## CNAG_06935 Isochorismatase hydrolase, Cryptococcus neoformans [J9VIZ3]

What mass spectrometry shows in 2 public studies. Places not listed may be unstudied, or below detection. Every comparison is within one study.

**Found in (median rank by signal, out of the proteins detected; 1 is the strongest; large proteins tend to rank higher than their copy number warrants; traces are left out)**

- cultured cells	rank 1500 of 3500 (2 studies, 1200 to 1700)

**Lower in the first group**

- Cryptococcus neoformans serotype A strains cultured in YPD broth; latent isolate UgCl223 vs reference strain KN99α: 4.1× (n=4)
- Cryptococcus neoformans serotype A strains cultured in YPD broth; hypervirulent isolate UgCl422 vs reference strain KN99α: 8.1× (n=4)